**Cell division cycle protein 16 homolog (Cdc16), Mus musculus [Q8R349]**

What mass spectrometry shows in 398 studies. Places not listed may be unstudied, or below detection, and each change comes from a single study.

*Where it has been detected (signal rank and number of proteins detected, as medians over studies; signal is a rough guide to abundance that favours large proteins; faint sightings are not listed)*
  tendon; #260 of 2300 (1 study)
  embryo head; #1000 of 7400 (1 study)
  cortical astrocytes; #1100 of 6500 (1 study)
  retinal progenitor cells; #920 of 4700 (1 study)
  neocortex; #1000 of 5100 (1 study)
  inhibitory forebrain neurons; #880 of 3800 (1 study)
  N9 microglia; #1300 of 6300 (1 study)
  NSC-34 cells; #1300 of 6300 (1 study)
  MIN6 cells; #1300 of 5600 (2 studies, 1000 to 1500)
  B16-F10 cells; #1400 of 7400 (1 study)
  tenocytes; #1300 of 6200 (1 study)
  spinal cord neural stem cells; #1300 of 5400 (1 study)
  blood myeloid cells; #1300 of 6000 (1 study)
  lymph node T cells; #1400 of 7000 (1 study)
  somites; #1500 of 7500 (1 study)
  anterior presomitic mesoderm; #1500 of 7500 (1 study)
  neural progenitor cells; #1200 of 4600 (2 studies, 1000 to 1500)
  posterior presomitic mesoderm; #1600 of 7400 (1 study)
  blood progenitor cells; #1700 of 8300 (1 study)
  head; #1400 of 5800 (1 study)
  cardiac outflow tract; #1500 of 6200 (1 study)
  spinal cord stem cell cultures; #1400 of 4900 (1 study)
  pericytes; #1500 of 5000 (1 study)
  colon (Mus musculus with Citrobacter rodentium); #1400 of 4700 (1 study)
  cortical neurons (Mus musculus with West Nile virus); #1500 of 4800 (1 study)
  Th2 cells; #1800 of 7200 (2 studies, 1200 to 2400)
  LLC cells; #1600 of 5500 (1 study)
  fibroblasts; #1700 of 6400 (2 studies, 1600 to 1700)
  ML-1 cells; #1800 of 7000 (1 study)
  glomeruli; #2100 of 9700 (1 study)
  lung fibroblasts; #1800 of 7100 (1 study)
  bone marrow inflammatory monocytes; #1800 of 6700 (1 study)
  activated splenocytes; #1600 of 5000 (1 study)
  pancreatic epithelial cells; #1600 of 5400 (1 study)
  colon epithelial cells; #1800 of 6800 (3 studies, 1700 to 3700)
  neural stem cells; #1400 of 4000 (3 studies, 820 to 2000)
  preMegE bone marrow progenitors; #1500 of 4200 (1 study)
  thymus; #2000 of 7800 (3 studies, 1700 to 2500)
  B16 cells; #1700 of 5600 (1 study)
  ovary; #2000 of 6900 (2 studies, 1800 to 2300)
  muscle stem cells; #1900 of 5900 (2 studies, 1800 to 1900)
  cortical neurons; #1800 of 5800 (6 studies, 1200 to 4500)
  pluripotent stem cells; #2100 of 7000 (1 study)
  preCFU-E bone marrow progenitors; #1600 of 4400 (1 study)
  bEnd.3 cells; #1800 of 5300 (2 studies)
  calvarial osteoblasts; #1700 of 4800 (1 study)
  embryonic fibroblasts; #2000 of 6400 (20 studies, middle half 1700 to 2200)
  tail tendon; #1200 of 2300 (1 study)
  C2C12 cells; #2000 of 6100 (2 studies, 1800 to 2100)
  forebrain; #2200 of 7600 (1 study)
  embryo; #1900 of 5700 (1 study)
  podocytes; #1900 of 5500 (2 studies, 1400 to 2400)
  neuroblastoma tumor; #2300 of 8200 (2 studies, 1800 to 2900)
  hematopoietic progenitor cells; #2100 of 6600 (1 study)
  MH22a cells; #2100 of 6300 (1 study)
  Ba/F3 cells; #1800 of 4900 (3 studies, 1600 to 2200)
  granulosa cells; #1500 of 3200 (1 study)
  embryonic cerebral cortex; #2100 of 6200 (2 studies, 1700 to 2500)
  intestinal epithelial cells; #2300 of 7300 (1 study)
  spermatogonia; #2100 of 5900 (2 studies, 1900 to 2300)
  activated B cells; #2400 of 7800 (2 studies, 2100 to 2700)
  T cells; #2100 of 6100 (3 studies, 1500 to 2700)
  MutuDC cells; #2200 of 6400 (1 study)
  brain endothelial cells; #2200 of 6400 (2 studies, 1700 to 2800)
  gastruloids; #2000 of 5000 (1 study)
  NIH-3T3 cells; #2100 of 5700 (5 studies, 1700 to 3900)
  forebrain excitatory neurons; #1900 of 4700 (1 study)
  KP-1 cells; #1700 of 3600 (1 study)
  primary neurons; #2700 of 9200 (1 study)
  pre-B cells; #1600 of 3000 (2 studies, 1400 to 1700)
  kidney glomerulus; #2700 of 8800 (1 study)
  embryonic stem cells; #2000 of 5000 (23 studies, middle half 1600 to 2500)
  C2C12 myotubes; #2100 of 5400 (2 studies, 2000 to 2300)
  IMG microglial cells; #2600 of 7700 (2 studies, 2400 to 2700)
  CD4+ T cells; #2400 of 7100 (7 studies, 2100 to 4000)
  CGR8 cells; #2300 of 6000 (1 study)
  bone marrow pro/pre-B cells; #1900 of 4200 (1 study)
  NCU10K cells; #1800 of 3600 (1 study)
  heart left ventricle; #2100 of 5000 (3 studies, 1900 to 2900)
  KPK cells; #1900 of 3700 (1 study)
  midbrain; #2200 of 5100 (1 study)
  cytotoxic T cells; #2500 of 6600 (5 studies, 2500 to 3000)
  skin fibroblasts; #2300 of 5400 (1 study)
  spleen; #2700 of 7500 (9 studies, middle half 2500 to 3200)
  thoracic aorta; #2800 of 7900 (1 study)
  hippocampal neurons; #2700 of 7300 (2 studies, 2500 to 2900)
  astrocytes; #2600 of 6800 (2 studies, 2200 to 3100)
  peritoneal mast cells; #2200 of 4700 (1 study)
  preosteoclasts; #2400 of 5600 (1 study)
  hepatoma cells; #3000 of 8600 (1 study)
  B cells; #2700 of 6800 (2 studies, 2200 to 3200)
  reticulocytes; #1600 of 2500 (1 study)
  diaphragm; #2600 of 6100 (1 study)
  kidney medullary cells; #2100 of 4200 (1 study)
  dorsal root ganglion; #2900 of 7900 (3 studies, 2800 to 4100)
  spermatocytes; #2800 of 7000 (1 study)
  cortical cultures (Mus musculus with Human alphaherpesvirus 1); #2100 of 4100 (1 study)
  spinal cord macrophages; #3000 of 8400 (1 study)
  pancreatic islets; #2800 of 7200 (4 studies, 2500 to 3300)
  thalamus; #3100 of 8800 (1 study)
  spleen B cells; #2600 of 5900 (2 studies, 2500 to 2700)
  lens; #1900 of 3100 (2 studies, 1800 to 1900)
  activated CD4+ T cells; #2300 of 4600 (2 studies, 1900 to 2600)
  skeletal muscle; #3000 of 7500 (2 studies, 2900 to 3000)
  iKras PDAC cells; #2400 of 5100 (1 study)
  liver endothelial cells; #2200 of 4100 (1 study)
  microglia; #2800 of 6300 (7 studies, 2100 to 3200)
  heart; #2700 of 5900 (7 studies, 1100 to 4000)
  visceral adipose tissue; #3300 of 8700 (1 study)
  AML cells; #2600 of 5600 (1 study)
  subcutaneous adipose tissue; #3300 of 8700 (1 study)
  naive CD4+ T cells; #2400 of 4500 (1 study)
  neural retina; #2800 of 6200 (2 studies, 2700 to 2900)
  primary myoblasts; #2500 of 5000 (2 studies, 1700 to 3400)
  CLU177 cells; #2300 of 4100 (1 study)
  Neuro-2a cells; #3100 of 7200 (2 studies, 2500 to 3600)
  mIMCD-3 cells; #2600 of 5100 (2 studies, 2200 to 2900)
  pancreatic cancer organoids; #2600 of 5100 (1 study)
  lung adenocarcinoma cells; #2700 of 5500 (1 study)
  CD8+ T cells; #3000 of 6800 (9 studies, middle half 2300 to 3200)
  naive CD8+ T cells; #2500 of 4700 (2 studies, 1900 to 3100)
  brown adipose tissue; #2800 of 6100 (3 studies, 2400 to 4100)
  colon; #3500 of 8800 (3 studies, 2800 to 3500)
  retina; #2900 of 6100 (5 studies, 1500 to 3300)
  natural killer cells; #2500 of 4600 (2 studies, 2400 to 2600)
  E0771 cells; #2900 of 6000 (1 study)
  MEF cells; #2700 of 5100 (1 study)
  soleus muscle; #2600 of 5000 (2 studies, 2400 to 2900)
  testis; #3500 of 8400 (3 studies, 2200 to 4800)
  intestinal organoids; #2800 of 5300 (2 studies, 2700 to 2800)
  cortical GFP-negative cells; #2600 of 4700 (1 study)
  brain; #2900 of 6000 (24 studies, middle half 2500 to 3900)
  glomerular endothelial cells; #2400 of 4000 (1 study)
  cortico-hippocampal neurons; #2400 of 3800 (1 study)
  striatum; #3000 of 6100 (6 studies, 2000 to 3900)
  gonadal white adipocytes; #3400 of 7600 (1 study)
  LM3 cells; #3000 of 5800 (1 study)
  sciatic nerve; #3200 of 6700 (4 studies, 2000 to 4100)
  BV-2 cells; #3100 of 6200 (3 studies, 3000 to 3300)
  hippocampus; #2900 of 5500 (14 studies, middle half 2600 to 3700)
  nucleus pulposus; #2600 of 4300 (1 study)
  RAW264.7 cells; #2900 of 5300 (3 studies, 2300 to 3900)
  lung; #3200 of 6500 (12 studies, middle half 2600 to 3600)
  AML12 cells; #3000 of 5800 (2 studies, 2400 to 3600)
  cortical cultures; #2600 of 4200 (1 study)
  mesangial cells; #2400 of 3500 (1 study)
  prefrontal cortex; #3000 of 5600 (4 studies, 2400 to 3800)
  right atrium; #3000 of 5500 (2 studies, 2500 to 3400)
  Hepa 1-6 cells; #3200 of 6100 (2 studies, 3000 to 3300)
  paw skin; #3400 of 6900 (2 studies, 2900 to 3900)
  T-cell blasts; #2600 of 4100 (1 study)
  peritoneal macrophages; #3400 of 6800 (1 study)
  hippocampal CA pyramidal cell layer; #2500 of 3800 (1 study)
  marginal zone B cells; #2800 of 4900 (1 study)
  splenic marginal zone B cells; #2900 of 4900 (1 study)
  peritoneal exudate cells; #2800 of 4700 (1 study)
  gastric epithelial cells; #2700 of 4400 (1 study)
  small cell lung cancer cells; #3100 of 5700 (1 study)
  immortalized macrophages; #2900 of 4900 (1 study)
  pancreas; #3600 of 7400 (2 studies, 2700 to 4500)
  Th17 cells; #3200 of 6000 (1 study)
  γδT17 cells; #3300 of 6100 (1 study)
  left atrium; #3000 of 5300 (2 studies, 2500 to 3600)
  cultured microglia; #3500 of 7000 (1 study)
  hypothalamus; #3400 of 6700 (4 studies, 3100 to 3900)
  colon epithelium (Mus musculus with Citrobacter rodentium); #3400 of 6300 (1 study)
  stomach; #3700 of 7700 (3 studies, 2800 to 4000)
  alveolar type 2 cells; #2600 of 3700 (1 study)
  immortalized bone marrow-derived macrophages; #3000 of 5100 (3 studies, 2400 to 3500)
  round spermatids; #3600 of 7000 (1 study)
  BMA3.1A7 cells; #3200 of 5500 (1 study)
  bone marrow neutrophils; #2800 of 4200 (1 study)
  Hoxb8 progenitor cells; #3000 of 4800 (1 study)
  liver sinusoidal endothelial cells; #3500 of 6500 (1 study)
  kidney; #3300 of 5900 (10 studies, middle half 2700 to 4000)
  bone marrow; #3800 of 7600 (2 studies, 3600 to 3900)
  cerebellum; #3500 of 6600 (5 studies, 1900 to 3700)
  lung tumor; #3100 of 5000 (2 studies, 2700 to 3600)
  cancer-associated fibroblasts; #3400 of 5500 (1 study)
  adipose tissue; #3800 of 6500 (1 study)
  epididymal white adipose tissue; #3700 of 6200 (3 studies, 2600 to 3900)
  ileum; #3600 of 6100 (1 study)
  left ventricle; #3400 of 5100 (2 studies, 2900 to 3800)
  liver; #4000 of 7000 (19 studies, middle half 3100 to 4200)
  distal colon; #3700 of 6000 (1 study)
  glomerulus; #3400 of 5000 (2 studies, 2600 to 4200)
  kidney tubules; #3800 of 6100 (2 studies, 3500 to 4000)
  splenic red pulp macrophages; #3900 of 6400 (1 study)
  pancreatic cancer cells; #4200 of 7100 (1 study)
  nucleus accumbens; #3600 of 5400 (1 study)
  large intestine; #4200 of 7300 (1 study)
  gonadal adipose tissue; #4000 of 6400 (1 study)
  small intestine; #3600 of 5200 (1 study)
  proximal colon; #3900 of 5900 (1 study)
  forearm bone; #4000 of 6400 (1 study)
  femur; #4000 of 6200 (1 study)
  bone marrow-derived macrophages; #4100 of 6300 (5 studies, 1800 to 4400)
  cerebral cortex; #4300 of 6800 (5 studies, 3400 to 4900)
  mast cells; #4300 of 6600 (1 study)
  J774A.1 cells; #4100 of 5900 (1 study)
  subcutaneous white adipose tissue; #4200 of 6100 (3 studies, 3000 to 4700)
  intestine; #5100 of 7800 (2 studies, 4600 to 5500)
  hepatocytes; #5300 of 7700 (2 studies)

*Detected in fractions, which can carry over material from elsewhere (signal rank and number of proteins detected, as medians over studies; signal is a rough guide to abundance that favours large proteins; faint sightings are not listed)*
  C2C12 cells, nucleus; #620 of 5800 (1 study)
  neocortex, 80S ribosomes; #490 of 2200 (1 study)
  embryonic fibroblasts, chromatin gradient fraction 2; #460 of 1900 (1 study)
  brain, pericentric heterochromatin; #680 of 2800 (1 study)
  mesothelial cells, cytosol; #890 of 4200 (1 study)
  SCLC cells, extracellular vesicles; #680 of 2300 (1 study)
  pancreas, soluble fraction; #920 of 4000 (1 study)
  embryonic stem cells, nuclear extract; #930 of 3800 (1 study)
  early differentiated embryonic stem cells, chromatin; #980 of 4200 (1 study)
  small intestinal epithelial cells, cytosol; #1100 of 4900 (1 study)
  brain, nucleus; #870 of 3100 (1 study)
  primary myoblasts, cytoplasm; #1000 of 3800 (1 study)
  stem cells, chromatin; #1200 of 4600 (1 study)
  embryonic stem cells, chromatin; #1600 of 6100 (2 studies, 1100 to 2100)
  bone marrow, cytoplasm; #1900 of 8000 (1 study)
  embryonic stem cells, nucleus; #1700 of 6700 (1 study)
  small intestinal epithelial cells, membranes; #1900 of 6400 (1 study)
  brain microvessels, microvascular fragments; #2700 of 9100 (1 study)

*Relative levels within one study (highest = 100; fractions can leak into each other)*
  brain 100, kidney 64, liver 51
  thymus 100, spleen 43
  microglia 100, BV-2 cells 39, cultured microglia 28
  fractions of 4T1 cells: small extracellular vesicles 100, large extracellular vesicles 45, blebbisomes 44, 2800 g pellet 41

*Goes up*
  primary B cells from mouse lymph nodes | activated vs naive | 1.6× (n=3)
  splenic CD23+ B cells from mice, purified and stimulated in vitro | TLR9 ligand added vs none, in Rock1 knockout B cells stimulated with anti-IgM and anti-CD40 | 1.3× (n=4)
  CD8 T cells from spleen of mice | Ant2 knockout vs wild type | quantified only in Ant2 knockout (n=5)
  liver of male C57BL/6 mice | CCl4 vs olive oil control | 1.3× (n=3)
  cytoplasmic fraction of livers from 3-month-old C57BL/6 mice | hepatocyte-specific Atg7 knockout vs control | 2.1×
  liver of adult male CD2F1 mice | C26 tumour-bearing cachexia vs PBS control, both vehicle-treated | 1.6× (n=4)

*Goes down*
  subcellular fractions of mouse Ba/F3 cells expressing FLT3-ITD in the juxtamembrane domain | midostaurin (100 nM, 24 h) vs untreated | 1.7× (n=3)
  brain of C57BL/6J mice | 4 weeks vs 1 week of age | 1.7× (n=9)
  mouse Hepa1-6 hepatoma cells | 6-AN/Cys@ZIF-8 (24 h) vs untreated | 1.7× (n=4)
  neutrophils differentiated from mouse Hoxb8 cells for 4 days vs mouse Hoxb8 cell-derived progenitors, before differentiation | day 4 neutrophils vs day 0 progenitors, control cells | 2.3× (n=3)
  mini-gut organoids grown from mouse Lgr5+ intestinal stem cells in Matrigel | differentiated enterocyte-like state (Wnt inhibition with IWP-2) vs crypt-like state (Wnt stimulation with CHIR99021) | 2.4× (n=3)
  mini-gut organoids grown in Matrigel from mouse Lgr5+ intestinal stem cells | differentiated (Wnt inhibition, IWP-2) vs crypt-like (Wnt stimulation, CHIR99021) | 2.3× (n=3)
  kidney of adult male C57Bl6 mice | 30% caloric restriction vs ad libitum feeding, both with vehicle | quantified only in ad libitum (n=5)
  kidney of C57BL/6J mice | 4 weeks vs 1 week of age | 2.1× (n=10)
  cultured primary mouse mast cells | IgE and IL-4 vs untreated | 1.8× (n=4)
  mouse embryonic fibroblast (MEF) cells | osmotic stress (sucrose 450 mosm/L, 24 h) vs control medium, both mock transfected | 1.7× (n=5)
  oocyte-like cells (mini-oocytes) induced in culture from mouse embryonic stem cells vs fully grown oocytes collected from ovaries of mice | 4F mini-oocytes (day 21) vs in vivo fully grown oocytes | 1.9× (n=3)
  mouse RAW264.7 macrophage cell line | IFN-γ and LPS (24 h) vs untreated | 2.4× (n=3, technical repeats)
  sciatic nerve of C57BL/6J mice | 14-week-old vs 4-week-old females | 1.6× (n=3)

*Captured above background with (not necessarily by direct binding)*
  alpha-TC1.6 mouse pancreatic alpha cells | SMNDC1 pull-down vs control pull-down | quantified only in SMNDC1 IP (n=2)
  anti-FLAG pull-downs from Atg7 knockout mouse embryonic fibroblasts | ATG7(2) pull-down vs empty vector pull-down | 3× (n=3)
  anti-DDX41 or IgG immunoprecipitates from mouse retina | anti-DDX41 pull-down from wild-type vs IgG control pull-down | quantified only in WT DDX41 IP (n=4)

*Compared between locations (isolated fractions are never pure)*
  Mus musculus | GFP-positive interneurons vs GFP-negative cells, both sham | 1.5× higher (n=6)
  FACS-sorted cells from mouse embryonic stem cell-derived gastruloids | BFP-positive vs reporter-negative cells | 2× lower (n=3)
  Mus musculus | kidney vs brain | 1.6× lower (n=2)
  Mus musculus | kidney vs brain | 1.3× lower (n=2)
  Mus musculus | liver vs brain | 2× lower (n=2)
  mouse neural stem cells | nucleus vs cytosol | 1.7× lower (n=4)
  Mus musculus | sorted mast cells vs total peritoneal exudate cells | 2× higher (n=6)
  Mus musculus | pDC vs cDC1 | 1.7× higher (n=4)
  heart tissue of mice | right atrium vs right ventricle | 1.7× higher (n=3)
  Mus musculus | thymus vs spleen | 2× higher (n=3)

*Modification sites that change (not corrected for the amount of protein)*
  S560 phosphorylation (Q8R349): quiescent primary lung fibroblasts from mice, grown to confluence in culture | 450 mOsm/l medium vs 350 mOsm/l control, both at 37 °C | 1.3× lower (n=2)